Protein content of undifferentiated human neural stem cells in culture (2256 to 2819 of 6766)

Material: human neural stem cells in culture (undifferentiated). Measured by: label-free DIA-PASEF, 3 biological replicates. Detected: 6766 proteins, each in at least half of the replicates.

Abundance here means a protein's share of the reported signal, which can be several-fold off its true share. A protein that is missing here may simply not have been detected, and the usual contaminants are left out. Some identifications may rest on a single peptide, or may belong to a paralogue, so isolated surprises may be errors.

gene name	abundance (ppm)	seen in
HDGFL3	57	3/3
KNSTRN	57	3/3
METTL1	57	3/3
NUP62	57	3/3
LRPAP1	57	3/3
TMEM123	57	3/3
DDT	57	3/3
UROD	57	3/3
SAR1B	57	3/3
CDC16	57	3/3
ZMYM2	57	3/3
LAMA1	57	3/3
ZMYND8	57	3/3
ANKRD46	57	3/3
TBL2	57	3/3
DNMT3A	57	3/3
RAB4A	57	3/3
NRF1	57	3/3
MAP2K6	57	3/3
NUP35	57	3/3
SAP130	57	3/3
S100A8	56	3/3
CUL1	56	3/3
METAP2	56	3/3
MAP2K2	56	3/3
GBA1	56	3/3
THOC6	56	3/3
PRKRA	56	3/3
RBM7	56	3/3
ZNF706	56	3/3
RMDN1	56	3/3
C8orf82	56	3/3
GRWD1	56	3/3
CYP20A1	56	3/3
PUM3	56	3/3
CRYZL1	56	3/3
CHTOP	56	3/3
NECTIN2	56	3/3
TOR1AIP1	56	3/3
PCM1	56	3/3
DDX52	56	3/3
SFXN3	56	3/3
TIMM8A	56	3/3
GOLPH3	56	3/3
CSNK2A2	56	3/3
GNA13	56	3/3
MRPL54	56	3/3
RPL7L1	56	3/3
RAB3GAP1	56	3/3
MAD1L1	56	3/3
TSNAX	56	3/3
PTK2	56	3/3
SNX6	56	3/3
CHAF1B	55	3/3
VPS28	55	3/3
SDCBP	55	3/3
BCAS2	55	3/3
MRPL46	55	3/3
DKC1	55	3/3
UBQLN4	55	3/3
PPP6R3	55	3/3
NCAPG	55	3/3
STAT5B	55	3/3
PEX14	55	3/3
KIF22	55	3/3
SUPT4H1	55	3/3
YARS2	55	3/3
TMX2	55	3/3
M6PR	55	3/3
HSP90AA2P	55	3/3
EXOC4	55	3/3
SRR	55	3/3
TATDN1	55	3/3
ALG5	55	3/3
CKS1B	55	3/3
PRPS2	55	3/3
DOCK7	55	3/3
XPNPEP1	55	3/3
SPART	55	3/3
EXOSC1	55	3/3
RAB5B	55	3/3
ZC3H7B	54	3/3
XRCC1	54	3/3
TMEM201	54	3/3
HSD17B7	54	3/3
GSKIP	54	3/3
NIF3L1	54	3/3
PATZ1	54	3/3
COMT	54	3/3
SMAD2	54	3/3
ZNF579	54	3/3
ZMYM3	54	3/3
PCCA	54	3/3
ACSL4	54	3/3
PHYHIPL	54	3/3
WDR82	54	3/3
MTTP	54	3/3
PXDN	54	3/3
MFN2	54	3/3
BCR	54	3/3
CRIP2	54	3/3
ATOX1	54	3/3
XPOT	54	3/3
PPP1R10	54	3/3
GALNT7	54	3/3
C9orf78	54	3/3
TWF1	54	3/3
ZC3H4	54	3/3
PMVK	54	3/3
ABHD12	54	3/3
ZRANB2	54	3/3
UHRF1	54	3/3
PRKAG1	53	3/3
CHMP1A	53	3/3
APH1A	53	3/3
FXR2	53	3/3
SNX27	53	3/3
GCDH	53	3/3
NDUFAF4	53	3/3
NAPG	53	3/3
DCTN5	53	3/3
ARPC1B	53	3/3
EMC2	53	3/3
EPS15L1	53	3/3
NUP58	53	3/3
FAM3C	53	3/3
ALDH4A1	53	3/3
STX12	53	3/3
POGLUT2	53	3/3
HCCS	53	3/3
PDXK	53	3/3
CD44	53	3/3
GNL3	53	3/3
MDK	53	3/3
NDUFA5	53	3/3
DAAM1	53	3/3
GTF2B	53	3/3
NOL11	52	3/3
ARF6	52	3/3
NELFB	52	3/3
SCYL1	52	3/3
RALYL	52	2/3
UNC45A	52	3/3
TPX2	52	3/3
TST	52	3/3
SEC24A	52	3/3
SPATS2L	52	3/3
RPP30	52	3/3
DHX30	52	3/3
POLR1A	52	3/3
TMEM184C	52	3/3
MLH1	52	3/3
NUDT16L1	52	3/3
MRPS24	52	3/3
MRPS10	52	3/3
KIF1A	52	3/3
CDK5RAP3	52	3/3
CLUH	52	3/3
CORO2B	52	3/3
SMARCA1	52	3/3
LAS1L	52	3/3
RAB3GAP2	52	3/3
FBXO22	52	3/3
CHAF1A	52	3/3
MRE11	52	3/3
UTRN	52	3/3
WDR36	52	3/3
MCRIP1	52	3/3
DERL2	52	3/3
BAG2	52	3/3
DUSP12	52	3/3
TARBP2	52	3/3
LYAR	52	3/3
ASH2L	52	3/3
STK39	52	3/3
ERI3	52	3/3
ATPAF2	52	3/3
ATG4B	52	3/3
XPO7	52	3/3
TBC1D24	52	3/3
MRPL41	52	3/3
ORC4	52	3/3
EIF2B3	51	3/3
ITSN1	51	3/3
OPA1	51	3/3
DERA	51	3/3
TWF2	51	3/3
SPTLC2	51	3/3
ARPP19	51	3/3
PDXDC1	51	3/3
BLM	51	3/3
MGAT2	51	3/3
NDUFB5	51	3/3
NOL10	51	3/3
RAB2B	51	3/3
PGM2L1	51	3/3
MAPRE3	51	3/3
LAMTOR5	51	3/3
EMC8	51	3/3
CTR9	51	3/3
UBE2G2	51	3/3
BRD1	51	3/3
TIMM17B	51	3/3
RBBP5	51	3/3
CENPE	51	3/3
ATP13A1	51	3/3
RABGAP1	51	3/3
THOC5	51	3/3
NOVA2	51	3/3
PPP4R1	51	3/3
SARS2	51	3/3
FERMT2	51	3/3
FAM171A1	51	3/3
SC5D	51	3/3
IMP3	51	3/3
CLPB	51	3/3
TOX4	50	3/3
PREPL	50	3/3
MT-ATP8	50	3/3
POFUT2	50	3/3
IGFBPL1	50	3/3
LRRN1	50	3/3
ACOX1	50	3/3
ZC3HC1	50	3/3
TEX10	50	3/3
WNK1	50	3/3
PTP4A1	50	3/3
NIT2	50	3/3
KDSR	50	3/3
ADNP	50	3/3
QRICH1	50	3/3
SNAPIN	50	3/3
ANTXR2	50	3/3
WDR33	50	3/3
TXNDC9	50	3/3
ARFGAP1	50	3/3
WDR48	50	3/3
ANK3	50	3/3
RCL1	50	3/3
DPY19L1	50	3/3
TMED2	50	3/3
RUFY1	50	3/3
TACO1	50	3/3
DIMT1	50	3/3
STXBP1	50	3/3
PNP	50	3/3
NDUFB7	50	3/3
CCDC22	50	3/3
RSF1	50	3/3
CTDSPL2	50	3/3
INTS3	49	3/3
NAB2	49	3/3
FAR1	49	3/3
ABI2	49	3/3
MYO9B	49	3/3
CHST14	49	3/3
CERS2	49	3/3
AUH	49	3/3
TFIP11	49	3/3
SBF1	49	3/3
DNAJC19	49	3/3
SEC24B	49	3/3
AGPAT5	49	3/3
SRGAP3	49	3/3
ACAA1	49	3/3
TJP2	49	3/3
USP24	49	3/3
RABL3	49	3/3
SNX17	49	3/3
VTI1B	49	3/3
CNPY4	49	3/3
WDR43	49	3/3
DIS3	49	3/3
TIAL1	49	3/3
USP47	49	3/3
BPTF	49	3/3
RPS4Y1	49	3/3
ZMAT2	49	3/3
MICAL1	49	3/3
CDK5	49	3/3
DHX36	49	3/3
LDLR	49	3/3
ODC1	49	3/3
ARVCF	49	3/3
AMFR	49	3/3
GLYR1	49	3/3
ATP6AP1	49	3/3
TMEM263	49	3/3
ZNF281	48	3/3
ITCH	48	3/3
NCK2	48	3/3
MED17	48	3/3
NBEA	48	3/3
TIMM10	48	3/3
RIF1	48	3/3
SEPTIN6	48	3/3
CRNKL1	48	3/3
SMPD4	48	3/3
STAG1	48	3/3
GINS1	48	3/3
STUB1	48	3/3
SNX5	48	3/3
FAM50A	48	3/3
ARID1B	48	3/3
NFU1	48	3/3
COL18A1	48	3/3
TRIP13	48	3/3
GOLGA2	48	3/3
PHF2	48	3/3
GNG4	48	3/3
PHLDB1	48	3/3
RAF1	48	3/3
ATP6AP2	48	3/3
CD276	48	3/3
SLTM	48	3/3
FTL	48	3/3
DDX39A	48	3/3
UQCRH	48	3/3
KPNA1	48	3/3
MAPK14	48	3/3
SUZ12	48	3/3
UPP1	48	3/3
OSBP	48	3/3
POLR2I	48	3/3
CDKAL1	48	3/3
GET4	48	3/3
THOP1	48	3/3
EMC4	48	3/3
COX7A2L	47	3/3
SGF29	47	3/3
STX8	47	3/3
CCND1	47	3/3
GNPAT	47	3/3
HABP4	47	3/3
MT-ND3	47	3/3
KIF2C	47	3/3
PSMG1	47	3/3
HELLS	47	3/3
UBE2S	47	3/3
LARP7	47	3/3
RNF40	47	3/3
DCAF7	47	3/3
RPL29	47	3/3
GPAA1	47	3/3
ATXN3	47	3/3
MIA3	47	3/3
KLC2	47	3/3
GOLGB1	47	3/3
NDC80	47	3/3
MED20	47	3/3
NRCAM	47	3/3
YAP1	47	3/3
EMC6	47	3/3
SLC16A1	47	3/3
NOB1	47	3/3
MAPK3	47	3/3
ADISSP	47	3/3
JUP	47	3/3
STAM2	47	3/3
TBL1XR1	47	3/3
PEPD	47	3/3
ENDOD1	46	3/3
SCAMP4	46	3/3
ZNF512	46	3/3
RBPMS	46	3/3
RNF214	46	3/3
MRPL34	46	3/3
DHODH	46	3/3
UBAP2	46	3/3
RAP2B	46	3/3
UBXN7	46	3/3
SDF4	46	3/3
HMOX2	46	3/3
LSAMP	46	3/3
CDK12	46	3/3
CELSR2	46	3/3
MTA3	46	3/3
DDX56	46	3/3
MINPP1	46	3/3
NEK9	46	3/3
ELAC2	46	3/3
PPWD1	46	3/3
IGBP1	46	3/3
PTX3	46	3/3
CSTF2T	46	3/3
HAUS6	46	3/3
RNF2	46	3/3
MRPL23	46	3/3
SNX12	46	3/3
RAB5A	46	3/3
L1CAM	46	3/3
MYO18A	46	3/3
BDH2	46	3/3
PRC1	46	3/3
MRPL50	46	3/3
KIFBP	46	3/3
PHIP	46	3/3
TBC1D15	46	3/3
RAB3D	46	3/3
CACHD1	46	3/3
FTSJ3	46	3/3
SWAP70	46	3/3
EIF2B2	46	3/3
NCBP3	46	3/3
CHMP2A	46	3/3
LRRC4B	46	3/3
TNFRSF10B	45	3/3
DCAF13	45	3/3
RABGGTB	45	3/3
HAUS5	45	3/3
LMCD1	45	3/3
TMEM205	45	3/3
NDUFS4	45	3/3
LIMCH1	45	3/3
CUSTOS	45	3/3
NUDCD2	45	3/3
PHF23	45	3/3
PPT2	45	3/3
RIDA	45	3/3
NDUFB9	45	3/3
EPHA2	45	3/3
HECTD1	45	3/3
WDHD1	45	3/3
IMP4	45	3/3
NDC1	45	3/3
PRIM2	45	3/3
WTAP	45	3/3
ZDHHC13	45	3/3
RPS15	45	3/3
PRIM1	45	3/3
NDUFS5	45	3/3
ATG7	45	3/3
HBS1L	45	3/3
CBR1	45	3/3
MRPL45	45	3/3
CERS5	45	3/3
PDHX	45	3/3
TNS3	45	3/3
ERGIC2	45	3/3
POLR2C	45	3/3
DBR1	45	3/3
AGO2	45	3/3
PLCD1	45	3/3
PUS7	45	3/3
PQBP1	45	3/3
FUNDC2	45	3/3
ERLEC1	45	3/3
RAB3C	45	3/3
TRRAP	45	3/3
RPL37A	45	3/3
TMEM209	45	3/3
BOP1	45	3/3
WASL	45	3/3
TMBIM6	44	3/3
NOTCH1	44	3/3
ZPR1	44	3/3
FARSA	44	3/3
PPM1B	44	3/3
AKAP8L	44	3/3
DNPEP	44	3/3
HIRIP3	44	3/3
TRNT1	44	3/3
POLD2	44	3/3
ARPC3	44	3/3
YTHDC1	44	3/3
RTN1	44	3/3
WBP2	44	3/3
SRC	44	3/3
CIAO1	44	3/3
SPECC1L	44	3/3
CCNK	44	3/3
PIP4K2B	44	3/3
ALDH16A1	44	3/3
AHCTF1	44	3/3
FBN2	44	3/3
TELO2	44	3/3
IQGAP2	44	3/3
GHITM	44	3/3
MRPL47	44	3/3
CDC42EP4	44	3/3
WDR3	44	3/3
FANCI	44	3/3
AMPH	44	3/3
GYS1	44	3/3
ALG8	44	3/3
LARP4	44	3/3
AFG2A	44	3/3
KLC4	44	3/3
DLG3	44	3/3
POFUT1	44	3/3
HARS2	44	3/3
SEPTIN3	44	3/3
SORD	44	3/3
CYB5R1	44	3/3
COL6A2	44	3/3
ARPIN	44	3/3
UBE2O	44	3/3
TES	44	3/3
GATB	44	3/3
DIAPH1	44	3/3
NOC4L	44	3/3
TBC1D13	44	3/3
PIP4P1	44	3/3
KIF20B	44	3/3
NDRG4	44	3/3
SCAF1	44	3/3
TRAPPC5	44	3/3
ARSB	44	3/3
MRPL18	43	3/3
POGLUT3	43	3/3
PHRF1	43	3/3
LIN7C	43	3/3
MARK2	43	3/3
DCK	43	3/3
PKN2	43	3/3
CLASP2	43	3/3
CNOT3	43	3/3
AARS2	43	3/3
ELP1	43	3/3
NARS2	43	3/3
ATXN2	43	3/3
BCL2L13	43	3/3
DYNLT1	43	3/3
PPIE	43	3/3
SPATS2	43	3/3
WBP4	43	3/3
FOXK1	43	3/3
PTCD3	43	3/3
PELO	43	3/3
VPS72	43	3/3
ARHGAP17	43	3/3
TMSB4X	43	3/3
ADRM1	43	3/3
BPNT1	43	3/3
LAMB2	43	3/3
DOCK1	43	3/3
CUL4A	43	3/3
NELFCD	43	3/3
SELENOS	43	3/3
RAB23	43	3/3
LSM14B	43	3/3
TOMM22	43	3/3
GPC3	43	3/3
PMM2	43	3/3
RCOR2	43	3/3
POLA1	43	3/3
GABPA	43	3/3
CYTH2	43	3/3
AKAP17A	43	3/3
BABAM2	43	3/3
MEIS1	43	3/3
HDAC6	43	3/3
PGM3	43	3/3
STK4	43	3/3
MRPS26	42	3/3
MPRIP	42	3/3
GPSM1	42	3/3
DHX16	42	3/3
MAPK8	42	3/3
SYNE2	42	3/3
RBM42	42	3/3
ESF1	42	3/3
PBX1	42	3/3
AKT1	42	3/3